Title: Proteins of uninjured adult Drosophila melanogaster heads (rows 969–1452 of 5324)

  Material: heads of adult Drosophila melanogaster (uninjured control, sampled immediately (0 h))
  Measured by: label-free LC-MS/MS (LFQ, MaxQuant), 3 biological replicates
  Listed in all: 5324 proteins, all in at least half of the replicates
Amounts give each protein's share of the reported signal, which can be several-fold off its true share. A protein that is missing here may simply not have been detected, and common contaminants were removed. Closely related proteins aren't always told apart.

DnaJ homolog subfamily C member 5 homolog (Csp): 140 ppm; Probable cytochrome P450 6d5 (Cyp6d5): 140 ppm; 205 kDa microtubule-associated protein (Map205): 140 ppm; ATP synthase, subunit C, isoform F (CG1746-RF): 140 ppm; Nahoda protein (nahoda): 140 ppm; Armadillo segment polarity protein (arm): 140 ppm; Short-chain specific acyl-CoA dehydrogenase, mitochondrial (Arc42): 140 ppm; Eip55E, isoform A (Eip55E): 140 ppm; UDP-glucose 4-epimerase (Gale): 140 ppm; Larval serum protein 1 beta chain (Lsp1beta): 140 ppm; Ras-related protein Rab5 (Rab5): 140 ppm; Integrin alpha-PS2 (if): 140 ppm; Carboxypeptidase D (svr): 140 ppm; TBC1 domain family member 30 (Dmel\CG42795): 140 ppm; NTF2-related export protein (Ntf-2): 140 ppm.
Protein PIP82 (PIP82): 140 ppm; Cytochrome P450 4p1 (Cyp4p1): 140 ppm; Beta-hexosaminidase (Hexo2): 140 ppm; GEO11443p1 (UQCR-6.4): 140 ppm; Proteasome subunit beta type (Prosbeta5): 140 ppm; Patj homolog (Patj): 140 ppm; Cdc42 homolog (Cdc42): 140 ppm; Small ribosomal subunit protein eS21 (RpS21): 130 ppm; SUMO-activating enzyme subunit (Uba2): 130 ppm; Glutathione S transferase T1 (GstT1): 130 ppm; Complex I assembly factor Egm, mitochondrial (Egm): 130 ppm; LIM and SH3 domain protein Lasp (Lasp): 130 ppm; Stardust, isoform M (sdt): 130 ppm; Rho GDP-dissociation inhibitor 3 (RhoGDI): 130 ppm; Lipid storage droplets surface-binding protein 1 (Lsd-1): 130 ppm.
vesicle-fusing ATPase (Vps4): 130 ppm; Heterogeneous nuclear ribonucleoprotein (HnRNP) (bl): 130 ppm; V-type proton ATPase 16 kDa proteolipid subunit c (Vha16-1): 130 ppm; AT01533p (Tmem214): 130 ppm; GEO07736p1 (Dmel\CG4962): 130 ppm; Proteasome subunit alpha type-2 (Prosalpha2): 130 ppm; Gp150, isoform E (Gp150): 130 ppm; GH12701p (CG13256): 130 ppm; V-type proton ATPase subunit G (Vha13): 130 ppm; CG3529, isoform C (DmTOM1): 130 ppm; Lysine--tRNA ligase (Aats-lys): 130 ppm; Pyridoxal kinase (Pdxk): 130 ppm; Small ribosomal subunit protein eS26 (RpS26): 130 ppm; Sidestep VIII, isoform B (side-VIII): 130 ppm; RNA-binding protein lark (lark): 130 ppm.
Chromator, isoform A (Chro): 130 ppm; Probable pseudouridine-5'-phosphatase (Gs1l): 130 ppm; Synaptotagmin 7, isoform A (Syt7): 130 ppm; LD24696p (Ar4): 130 ppm; Protein argonaute-2 (AGO2): 130 ppm; GH25289p (Dmel\CG31221): 130 ppm; Cytoplasmic FMR1-interacting protein (Cyfip): 130 ppm; LD45195p (Non2): 130 ppm; Ubiquitin carboxyl-terminal hydrolase (Usp14): 130 ppm; GH11113p (Galk): 130 ppm; DNA-binding protein modulo (mod): 130 ppm; 26S proteasome non-ATPase regulatory subunit 14 (Rpn11): 130 ppm; Multiprotein Bridging Factor 1 (mbf1): 130 ppm; Proteasome subunit beta type-3 (Prosbeta3): 130 ppm; Phosphotransferase (Hex-C): 130 ppm.
LP05220p (Sec24CD): 130 ppm; Coatomer subunit gamma (gammaCOP): 130 ppm; Glycine N-methyltransferase (Gnmt): 130 ppm; EG:152A3.7 protein (ND-B14.5A): 130 ppm; CG4598, isoform A (Dmel\CG4598): 130 ppm; Protein lethal(2)essential for life (l(2)efl): 130 ppm; NADH dehydrogenase (Ubiquinone) B12 subunit, isoform A (ND-B12): 130 ppm; Adipocyte plasma membrane-associated protein Hemomucin (Hmu): 130 ppm; ER membrane protein complex 1, isoform A (EMC1): 130 ppm; Dehydrogenase/reductase 4 (Dhrs4): 130 ppm; Adenosine kinase, isoform B (AdenoK): 130 ppm; Putative peptidyl-prolyl cis-trans isomerase dodo (dod): 130 ppm; Ras-related protein Rab6 (Rab6): 130 ppm; Putative fatty acyl-CoA reductase CG8306 (CG8306): 130 ppm; Uncharacterized protein (Dmel\CG12538): 120 ppm.
Peptidylprolyl isomerase (Fkbp14): 120 ppm; Ras-related protein Rap1 (Rap1): 120 ppm; Sorbitol dehydrogenase (Sord1): 120 ppm; Cuticular protein 49Ah (Cpr49Ah): 120 ppm; GH01724p (p47): 120 ppm; RNA-binding protein 1 (Rbp1): 120 ppm; CG9812, isoform B (CG9812-RB): 120 ppm; LD42267p (Dmel\CG10211): 120 ppm; RE50471p (CG8209): 120 ppm; Eukaryotic translation initiation factor 3 subunit I (eIF3i): 120 ppm; AMP deaminase (AMPdeam): 120 ppm; CG3566, isoform C (CG3566-RB): 120 ppm; Extended synaptotagmin-like protein 2, isoform A (Esyt2): 120 ppm; CG2004, isoform A (Dmel\CG2004): 120 ppm; DNAation factor-related protein 2, isoform B (Drep2): 120 ppm.
Cathepsin F (CtsF): 120 ppm; Cysteine desulfurase, mitochondrial (Nfs1): 120 ppm; Small ribosomal subunit protein eS25 (RpS25): 120 ppm; Uncharacterized protein, isoform A (CG10638): 120 ppm; Chitinase-like protein Idgf3 (Idgf3): 120 ppm; CG9248, isoform A (Dmel\CG9248): 120 ppm; tRNA (guanine-N(7)-)-methyltransferase non-catalytic subunit wuho (wuho): 120 ppm; Hsp90-related protein TRAP1 (Trap1): 120 ppm; Ejaculatory bulb-specific protein 1 (Ebp): 120 ppm; Adenosylhomocysteinase-like 1 (AhcyL1): 120 ppm; Putative hydroxypyruvate isomerase (Gip): 120 ppm; Phenylalanine--tRNA ligase beta subunit (beta-PheRS): 120 ppm; 3',5'-cyclic-AMP phosphodiesterase (dnc): 120 ppm; Ankyrin repeat and KH domain-containing protein mask (mask): 120 ppm; ADP ribosylation factor 4 (Arf4): 120 ppm.
GH22994p (CT28495): 120 ppm; Inositol 1,4,5,-tris-phosphate receptor, isoform C (Itp-r83A): 120 ppm; ATP synthase F1 subunit epsilon (BcDNA:RE33866): 120 ppm; IGF-II mRNA-binding protein, isoform L (Imp): 120 ppm; Coatomer subunit beta (betaCOP): 120 ppm; Neurocalcin homolog (Nca): 120 ppm; Luciferin 4-monooxygenase (pdgy): 120 ppm; CG5618, isoform A (Dmel\CG5618): 120 ppm; Ubiquitin-conjugating enzyme E2 N (ben): 120 ppm; Proteasome subunit beta type-4 (Prosbeta7): 120 ppm; Actin-related protein 2/3 complex subunit (Arpc1): 120 ppm; RT02363p (CG42256-RI): 120 ppm; Frequenin-1 (Frq1): 120 ppm; Tenzing norgay, isoform B (tzn): 120 ppm; Cuticular protein 49Ac, isoform C (Cpr49Ac): 120 ppm.
Eukaryotic translation initiation factor 3 subunit D-1 (eIF3d1): 120 ppm; Guanine nucleotide-binding protein subunit gamma-1 (Ggamma1): 120 ppm; Transient receptor potential cation channel protein painless (pain): 120 ppm; Elongin C, isoform A (EloC): 110 ppm; Neuronal synaptobrevin (nSyb): 110 ppm; NADH dehydrogenase (Ubiquinone) B14.7 subunit (ND-B14.7): 110 ppm; Phosphoenolpyruvate carboxykinase [GTP] (Pepck2): 110 ppm; Tyrosine--tRNA ligase (Aats-tyr): 110 ppm; Carnitine palmitoyltransferase I (whd): 110 ppm; CG7997, isoform A (CG7997): 110 ppm; Sodium channel protein (para): 110 ppm; Pterin-4-alpha-carbinolamine dehydratase (Pcd): 110 ppm; GH10112p (nec): 110 ppm; Glucose-6-phosphate 1-dehydrogenase (G6pd): 110 ppm; Importin subunit alpha (Kap-alpha3): 110 ppm.
CG8108, isoform A (BcDNA.GH07921): 110 ppm; Mitochondrial-processing peptidase subunit alpha (Mppa): 110 ppm; Par-1, isoform H (par-1): 110 ppm; Glutamate receptor 1 (KaiR1D): 110 ppm; GEO08217p1 (Dmel\CG31313): 110 ppm; D-Importin 7/RanBP7 (msk): 110 ppm; GH14654p (GstE1): 110 ppm; Guanylyl cyclase beta-subunit at 100B (Gycbeta100B): 110 ppm; BcDNA.GH10711 (GH10711): 110 ppm; Niemann-Pick type C-2g, isoform A (Npc2g): 110 ppm; Amidophosphoribosyltransferase (Prat2): 110 ppm; Glucose dehydrogenase [FAD, quinone] (Gld): 110 ppm; Protein lethal(3)malignant blood neoplasm 1 (l(3)mbn): 110 ppm; Glutathione S transferase E9 (GstE9): 110 ppm; Pre-mRNA processing factor 8 (Prp8): 110 ppm.
CG5172, isoform D (CG5172-RD): 110 ppm; NADH dehydrogenase (Ubiquinone) B15 subunit (ND-B15): 110 ppm; Ergic53, isoform A (ergic53): 110 ppm; alpha-glucosidase (Mal-B2): 110 ppm; Xaa-Pro aminopeptidase ApepP (ApepP): 110 ppm; Pre-mRNA-processing factor 19 (Prp19): 110 ppm; Fructose-1,6-bisphosphatase, isoform A (fbp): 110 ppm; S-formylglutathione hydrolase (Dmel\CG4390): 110 ppm; Protein disabled (Dab): 110 ppm; Asparaginyl-tRNA synthetase, isoform A (Aats-asn): 110 ppm; Ras-related protein Ral-a (Rala): 110 ppm; Small ribosomal subunit protein eS28 (RpS28b): 110 ppm; U5 small nuclear ribonucleoprotein 200 kDa helicase (Brr2): 110 ppm; Carnitine O-Acetyl-Transferase, isoform E (CRAT): 110 ppm; RE45833p (Fundc1): 110 ppm.
CG5174, isoform N (CG5174): 110 ppm; Calcineurin subunit B type 1 (CanB): 110 ppm; Ketoreductase domain-containing protein (CG2907): 110 ppm; Neurofibromin 1, isoform F (Nf1): 110 ppm; Epoxide hydrolase (Jheh2): 110 ppm; Calcium-transporting ATPase (SPoCk): 110 ppm; AT14148p (Sccpdh1): 110 ppm; Histone deacetylase (HDAC6): 110 ppm; Heat shock 70 kDa protein cognate 1 (Hsc70-1): 110 ppm; Uncharacterized protein, isoform C (CG11883): 110 ppm; Membrane-associated protein Hem (Hem): 110 ppm; alpha-glucosidase (Mal-A5): 110 ppm; Protein transport protein Sec31A (Sec31): 110 ppm; Innexin inx1 (ogre): 110 ppm; FI03495p (Tom70): 110 ppm.
V-type proton ATPase subunit D 1 (Vha36-1): 110 ppm; Head-specific guanylate cyclase (Gycalpha99B): 100 ppm; LD40224p (Grx3): 100 ppm; Uncharacterized protein, isoform A (Dmel\CG10226): 100 ppm; Methionine--tRNA ligase, cytoplasmic (MetRS): 100 ppm; Flightin (fln): 100 ppm; Host cell factor (Hcf): 100 ppm; Aspartyl-tRNA synthetase, mitochondrial, isoform A (mdy): 100 ppm; Unc-13, isoform E (unc-13): 100 ppm; Unc-112-related protein (Fit1): 100 ppm; Factor of interpulse interval (fipi): 100 ppm; GEO09659p1 (Dmel\CG13220): 100 ppm; Integrin beta-PS (mys): 100 ppm; Casein kinase II subunit beta (CkIIbeta): 100 ppm; Sodium/calcium exchanger Calx (Calx): 100 ppm.
RE18101p (vir-1): 100 ppm; CG9813, isoform G (Dmel\CG9813): 100 ppm; Dynactin subunit 2 (DCTN2-p50): 100 ppm; MICOS complex subunit MIC13 homolog QIL1 (QIL1): 100 ppm; Wing blister, isoform B (wb): 100 ppm; Acyl-coenzyme A oxidase 1 (Acox1): 100 ppm; Chitin deacetylase-like 5, isoform B (Cda5): 100 ppm; MIP26555p1 (Dmel\CG5958): 100 ppm; 26S proteasome regulatory complex subunit p39A (Rpn9): 100 ppm; RH48101p (Dmel\CG17121): 100 ppm; GEO07453p1 (RpL26): 100 ppm; omega-amidase (Dmel\CG8132): 100 ppm; Eukaryotic translation initiation factor 3 subunit E (eIF3e): 100 ppm; Tyrosine 3-monooxygenase (ple): 100 ppm; Protein krasavietz (kra): 100 ppm.
Calcium-independent phospholipase A2 VIA, isoform A (iPLA2-VIA): 100 ppm; Dihydropyrimidine dehydrogenase (su(r)): 100 ppm; Eukaryotic translation initiation factor 3 subunit M (eIF3m): 100 ppm; Probable protein phosphatase CG10417 (CG10417): 100 ppm; BcDNA.GH02976 (obst-B): 100 ppm; Juvenile hormone binding protein 1 (Jhbp1): 100 ppm; Tau-tubulin kinase homolog Asator (Asator): 100 ppm; CG7219 protein (CG7219): 100 ppm; Iron-sulfur clusters transporter ABCB7, mitochondrial (ABCB7-RB): 100 ppm; Glutathione S transferase O2, isoform B (GstO2): 100 ppm; Aromatic-L-amino-acid decarboxylase (Ddc): 100 ppm; LD37516p (Dmel\CG11771): 100 ppm; Heterochromatin protein 1 (Su(var)205): 100 ppm; Sugarlethal, isoform B (sgll): 100 ppm; Zinc finger protein indra (indra): 100 ppm.
Neurobeachin (rg): 99 ppm; Cytochrome c oxidase assembly factor 7 homolog (Coa7): 99 ppm; Translocon-associated protein subunit alpha (l(1)G0320): 99 ppm; Unextended protein (uex): 99 ppm; IP15810p (Rbp9): 99 ppm; Protein bride of sevenless (boss): 99 ppm; SD01848p (CG2107): 99 ppm; Uroporphyrinogen decarboxylase (Urod): 99 ppm; Protein crumbs (crb): 99 ppm; CG5973, isoform A (Dmel\CG5973): 99 ppm; Nuclear pore complex protein Nup98-Nup96 (Nup98-96): 98 ppm; Myosin heavy chain-like, isoform G (Mhcl): 98 ppm; Uncharacterized protein, isoform G (Dmel\CG34355): 98 ppm; Coatomer subunit delta (deltaCOP): 98 ppm; Protein obstructor-E (obst-E): 98 ppm.
Regucalcin (smp-30): 98 ppm; BcDNA.GH02431 (Dic1): 98 ppm; Growth factor receptor-bound protein 2 (drk): 97 ppm; Angiotensin-converting enzyme-related protein (Acer): 97 ppm; CG5168, isoform A (Wdfy2): 97 ppm; Ef1alpha-like factor, isoform A (Elf): 97 ppm; CG8289, isoform B (Dmel\CG8289): 97 ppm; Argonaute-1, isoform A (AGO1): 97 ppm; Mitogen-activated protein kinase p38b (p38b): 96 ppm; GEO09167p1 (Nph): 96 ppm; CG5787, isoform A (Dmel\CG5787): 96 ppm; Dual specificity calcium/calmodulin-dependent 3',5'-cyclic nucleotide phosphodiesterase 1 (Pde1c): 96 ppm; Dynactin subunit 1 (DCTN1-p150): 96 ppm; 2-amino-3-ketobutyrate coenzyme A ligase, mitochondrial (Gcat): 96 ppm; Eukaryotic translation initiation factor 3 subunit L (eIF3l): 96 ppm.
Enhancer of mRNA-decapping protein 4 homolog (Ge-1): 96 ppm; Conserved oligomeric Golgi complex subunit 4 (Cog4): 96 ppm; Septin 4, isoform A (Sep4): 96 ppm; CG7322, isoform A (CG7322): 96 ppm; Protein yellow (yellow-b): 96 ppm; Cathepsin B1, isoform A (CtsB1): 95 ppm; Locomotion-related protein Hikaru genki (hig): 95 ppm; bcn92: 95 ppm; Reticulocalbin-3 (scf): 95 ppm; S-adenosylmethionine synthase (Sams): 95 ppm; GH23891p (Nepl11): 95 ppm; NADH dehydrogenase (Ubiquinone) SGDH subunit, isoform A (ND-SGDH): 95 ppm; CG1902, isoform A (CG1902): 95 ppm; CG4577, isoform B (Dmel\CG4577): 95 ppm; Protein SEC13 homolog (Sec13): 95 ppm.
Zinc-finger protein at 72D, isoform B (Zn72D): 95 ppm; Calphotin (Cpn): 95 ppm; DnaJ protein homolog 1 (DnaJ-1): 94 ppm; E2 ubiquitin-conjugating enzyme (BcDNA:RE63412): 94 ppm; Sulfurtransferase (BcDNA:RH54517): 94 ppm; Proteasome subunit beta type (Prosbeta4): 94 ppm; Actin-related protein 3 (Arp3): 94 ppm; GH17516p (Dmel\CG8768): 94 ppm; Glutathione S transferase O3 (GstO3): 94 ppm; Endonuclease G inhibitor, isoform A (EndoGI): 94 ppm; Fasciclin-3 (Fas3): 94 ppm; CG5793, isoform B (CG5793): 93 ppm; LD33094p (Liprin-alpha): 93 ppm; NPC intracellular cholesterol transporter 2 homolog a (Npc2a): 93 ppm; CG1814, isoform A (CG1814-RA): 93 ppm.
Gbeta5 (Gbeta5): 93 ppm; Glutathione S-transferase D4 (GstD4): 93 ppm; L-2-hydroxyglutarate dehydrogenase, mitochondrial (L2HGDH): 93 ppm; Protein gone early (goe): 93 ppm; Succinyl-CoA:3-ketoacid-coenzyme A transferase, mitochondrial (Scot): 93 ppm; Ubiquilin-like protein (Ubqn): 93 ppm; Cytochrome c oxidase subunit 8, isoform A (COX8): 93 ppm; GH18858p (EG:103E12.2): 92 ppm; SD19268p (Dmel\CG8778): 92 ppm; Putative riboflavin kinase (Rfk): 92 ppm; Probable ubiquitin carboxyl-terminal hydrolase FAF (faf): 92 ppm; Small ribosomal subunit protein uS14 (RpS29): 92 ppm; LD35843p (Dmel\CG8187): 92 ppm; Microtubule associated protein (msps): 92 ppm; Aspartyl-tRNA synthetase, isoform A (Aats-asp): 92 ppm.
Eukaryotic translation initiation factor 3 subunit F-1 (eIF3f1): 92 ppm; GH23780p (ND-15): 91 ppm; Protein unc-13 homolog 4B (stac): 91 ppm; leucine--tRNA ligase (LeuRS): 91 ppm; ABC-type glutathione-S-conjugate transporter (MRP): 91 ppm; Glucosidase 2 beta subunit, isoform A (GCS2beta): 91 ppm; Chloride intracellular channel Clic (Clic): 91 ppm; Protein Skeletor, isoforms D/E (Skel): 91 ppm; Phosphatidylinositol-3-phosphatase SAC1 (Sac1): 90 ppm; Protein MEMO1 (dMEMO): 90 ppm; protein-glutamine gamma-glutamyltransferase (CG7356-RB): 90 ppm; Cortactin (Cortactin): 90 ppm; rRNA 2'-O-methyltransferase fibrillarin (Fib): 90 ppm; Troponin C-akin-1 protein (Tina-1): 90 ppm; DE-cadherin (shg): 90 ppm.
DNA damage-binding protein 1 (pic): 90 ppm; CG3164, isoform B (BEST:CK02656): 90 ppm; glutamyl aminopeptidase (CG8775): 90 ppm; Adenylate cyclase (Ac3): 90 ppm; Glutathione S-transferase D2 (GstD2): 90 ppm; Flapper, isoform A (CG11073-RA): 89 ppm; Translin (trsn): 89 ppm; AT08565p (Txl): 89 ppm; Fragile X messenger ribonucleoprotein 1 homolog (Fmr1): 89 ppm; Transmembrane GTPase Marf (Marf): 89 ppm; CG4300, isoform B (Sms): 89 ppm; CG2258, isoform A (Dmel\CG2258): 89 ppm; GTPase-GDP dissociation stimulator vimar (vimar): 89 ppm; Misexpression suppressor of KSR 2, isoform B (MESK2): 89 ppm; Glucosamine-6-phosphate deaminase (Gnpda): 88 ppm.
Chromodomain-helicase-DNA-binding protein Mi-2 homolog (Mi-2): 88 ppm; Uncharacterized protein, isoform D (CG18135-RA): 88 ppm; Eucalyptus, isoform B (euc): 88 ppm; Sulfhydryl oxidase (CG4670): 88 ppm; Probable sodium/potassium/calcium exchanger CG1090 (CG1090): 88 ppm; Large ribosomal subunit protein eL37A (RpL37-1): 87 ppm; Purine nucleoside phosphorylase (CG16760): 87 ppm; Elongator complex protein 2 (Elp2): 87 ppm; LD21067p (PAPLA1): 87 ppm; Ste20-like protein kinase (fray): 87 ppm; Isoleucyl-tRNA synthetase, isoform A (Aats-ile): 87 ppm; UV excision repair protein RAD23 (Rad23): 87 ppm; 3'(2'),5'-bisphosphate nucleotidase 1 (Dmel\CG7789): 87 ppm; MIP13653p (Dmel\CG14752): 87 ppm; E3 UFM1-protein ligase 1 homolog (Ufl1): 86 ppm.
L-lactate dehydrogenase (Ldh): 86 ppm; GH19985p (CG18429): 86 ppm; Lethal (2) k14710, isoform B (l(2)k14710): 86 ppm; Dynein light intermediate chain, isoform A (Dlic): 86 ppm; PRL-1 phosphatase (PRL-1): 85 ppm; CG9911, isoform C (LD41494p): 85 ppm; 4-hydroxyphenylpyruvate dioxygenase (Dmel\CG11796): 85 ppm; Serrate RNA effector molecule homolog (Ars2): 85 ppm; GEO11412p1 (Dmel\CG15201): 85 ppm; Adherens junction protein p120 (p120ctn): 85 ppm; glycerol kinase (Gk1): 85 ppm; DENN domain-containing protein Crag (Crag): 85 ppm; Small ribosomal subunit protein uS15 (RpS13): 85 ppm; CG6218, isoform A (Dmel\CG6218): 85 ppm; IP17351p (RpL36A): 85 ppm.
Lethal(2) giant larvae protein (l(2)gl): 85 ppm; UDP-glucuronosyltransferase (Ugt35b): 85 ppm; Eukaryotic translation initiation factor 3 subunit H (eIF3h): 85 ppm; LD32918p (udt): 84 ppm; Tetraspanin (Tsp96F): 84 ppm; Iron regulatory protein 1A (Irp-1A): 84 ppm; Phenylalanine--tRNA ligase alpha subunit (alpha-PheRS): 84 ppm; BcDNA.GH07269 (Dmel\CG31705): 83 ppm; LD35640p (Psi): 83 ppm; Phosphatidylinositol 4-phosphate 5-kinase at 59B, isoform E (PIP5K59B): 83 ppm; Probable maleylacetoacetate isomerase 2 (GstZ2): 83 ppm; LD40707p (l(1)G0289): 83 ppm; C11.1, isoform A (c11.1): 83 ppm; RNA helicase (mahe): 83 ppm; Vacuolar protein sorting-associated protein 35 (Vps35): 83 ppm.
DNA replication-related element factor, isoform A (Dref): 83 ppm; Large ribosomal subunit protein eL43 (RpL37A): 82 ppm; Adapter molecule Crk (Crk): 82 ppm; Protein phosphatase PP2A 55 kDa regulatory subunit (tws): 82 ppm; Signal recognition particle subunit SRP72 (Srp72): 82 ppm; Tubulin beta-2 chain (betaTub85D): 82 ppm; Elongation factor Ts, mitochondrial (mEFTs): 82 ppm; RNA-binding protein Musashi homolog Rbp6 (Rbp6): 82 ppm; GH07286p (Dmel\CG13850): 82 ppm; Actin-related protein 2 (Arp2): 81 ppm; Ras-related protein Rac2 (Rac2): 81 ppm; Glycine cleavage system P protein (Dmel\CG3999): 81 ppm; Uncharacterized protein, isoform O (CG10737): 81 ppm; Serine/threonine-protein phosphatase 2B catalytic subunit 2 (Pp2B-14D): 81 ppm; Smallminded protein (smid): 81 ppm.
Troponin C, isoform 3 (TpnC73F): 81 ppm; Adenylosuccinate lyase (AdSL): 81 ppm; Phosphopantothenoylcysteine synthetase, isoform C (Ppcs): 81 ppm; Ras-related protein Rab7 (Rab7): 80 ppm; Actin-related protein 2/3 complex subunit 2 (Arpc2): 80 ppm; Without children, isoform D (woc): 80 ppm; Protein CDV3 homolog (CG3760): 80 ppm; RH17287p (Dmel\CG9360): 80 ppm; Eukaryotic peptide chain release factor subunit 1 (eRF1): 80 ppm; Inositol hexakisphosphate and diphosphoinositol-pentakisphosphate kinase (l(1)G0196): 79 ppm; RNA-binding protein spenito (nito): 79 ppm; LD24721p (Sgt): 79 ppm; Peptidylprolyl isomerase (zda): 79 ppm; Uncharacterized protein, isoform A (Dmel\CG42450): 79 ppm; CG2269, isoform B (CG2269): 79 ppm.
Probable cytochrome P450 6a17 (Cyp6a17): 79 ppm; Uncharacterized protein (CG14961-RA): 79 ppm; Ccp84Ad (Ccp84Ad): 79 ppm; Venom dipeptidyl peptidase 4 (Dmel\CG45002): 79 ppm; glutamine--fructose-6-phosphate transaminase (isomerizing) (Gfat2): 78 ppm; Cuticular protein 51A (Cpr51A): 78 ppm; Inositol polyphosphate 1-phosphatase (Ipp): 78 ppm; Synaptosomal-associated protein (Snap24): 78 ppm; Probable cytochrome P450 28a5 (Cyp28a5): 78 ppm; CG9990, isoform D (CG9990-RA): 78 ppm; Ensconsin, isoform G (ens): 78 ppm; Aminopeptidase (SP1029): 78 ppm; GH07301p (CT9987): 78 ppm; Klaroid protein (koi): 78 ppm; HL05804p (stw): 78 ppm.
Methylthioribose-1-phosphate isomerase (CG11334): 77 ppm; Rho kinase, isoform D (Rok): 77 ppm; Epithelial membrane protein, isoform B (emp): 77 ppm; LDL receptor protein 1, isoform G (LRP1): 77 ppm; Krueppel homolog 2 (Kr-h2): 77 ppm; Protein Turandot A (TotA): 77 ppm; Oxysterol-binding protein (Dmel\CG42668): 77 ppm; SAM50-like protein CG7639 (CG7639): 77 ppm; Integrin linked kinase, isoform A (Ilk): 76 ppm; Neural Lazarillo (NLaz): 76 ppm; CG8498, isoform A (Dmel\CG8498): 76 ppm; Protein EFR3 homolog cmp44E (stmA): 76 ppm; Exportin-1 (emb): 76 ppm; Protein Mo25 (Mo25): 76 ppm; Charged multivesicular body protein 4 (shrb): 76 ppm.
Neprilysin-2 (Nep2): 76 ppm; Carbonic anhydrase 2, isoform A (CAH2): 75 ppm; Protein turtle (tutl): 75 ppm; Oxysterol-binding protein (CG3860): 75 ppm; Dishevelled associated activator of morphogenesis, isoform D (DAAM): 75 ppm; Myosin-2 essential light chain (Mlc-c): 75 ppm; Ras-like protein 1 (Ras85D): 75 ppm; Eukaryotic initiation factor 4A-III (CG7483): 75 ppm; Peptide methionine sulfoxide reductase (MsrA): 74 ppm; Signal recognition particle subunit SRP68 (Srp68): 74 ppm; ATP-dependent zinc metalloprotease YME1L (YME1L): 74 ppm; Phosphoethanolamine cytidylyltransferase, isoform E (Pect): 74 ppm; 116 kDa U5 small nuclear ribonucleoprotein component (Dmel\CG4849): 74 ppm; Acinus, isoform A (Acn): 74 ppm; Alpha-mannosidase (alpha-Man-IIb): 74 ppm.
Pyrroline-5-carboxylate reductase (P5cr-2): 74 ppm; Putative apoptosis-inducing factor 1, mitochondrial (AIF): 74 ppm; NADH dehydrogenase [ubiquinone] 1 beta subcomplex subunit 11, mitochondrial (NP15.6): 74 ppm; NAT1, isoform D (NAT1): 74 ppm; Uncharacterized protein, isoform A (CG32544-RA): 74 ppm; CG4612, isoform A (CG4612): 74 ppm; Pupal cuticle protein (Pcp): 73 ppm; Uncharacterized protein, isoform G (anon-WO0140519.28): 73 ppm; Hepatocyte growth factor-regulated tyrosine kinase substrate (Hrs): 73 ppm; lysozyme (l(2)k04810): 73 ppm; Vacuolar protein sorting-associated protein 29 (Vps29): 73 ppm; Multifunctional protein r (r): 73 ppm; Sulfide:quinone oxidoreductase, mitochondrial (Sqor): 73 ppm; Glyoxalase 1 (CG1707-RA): 73 ppm; Serine protease K12H4.7 (Dmel\CG9953): 73 ppm.
Protein sidekick (sdk): 73 ppm; IP08675p (CG9150): 73 ppm; Microsomal glutathione S-transferase-like, isoform A (Mgstl): 73 ppm; UPAR/Ly6 domain-containing protein CG9338 (CG9338): 73 ppm; Translocon-associated protein subunit beta (SsRbeta): 73 ppm; Cold shock domain-containing protein CG9705 (CG9705): 73 ppm; FI20154p1 (CG9600): 73 ppm; RH19679p (COX7B): 73 ppm; Histone deacetylase complex subunit SAP18 (Bin1): 72 ppm; Ribose-5-phosphate isomerase, isoform B (Rpi): 72 ppm; Anion exchange protein (Ndae1): 72 ppm; Sugar phosphate phosphatase (Dmel\CG11474): 72 ppm; Uncharacterized protein, isoform A (Dmel\CG17127): 72 ppm; RE01954p (row): 72 ppm; MAP kinase kinase 4 (Mkk4): 72 ppm.
CG1515 (CG1515): 72 ppm; GCS light chain (Gclm): 72 ppm; Protein lava lamp (lva): 72 ppm; Elongation factor G, mitochondrial (mEFG1): 72 ppm.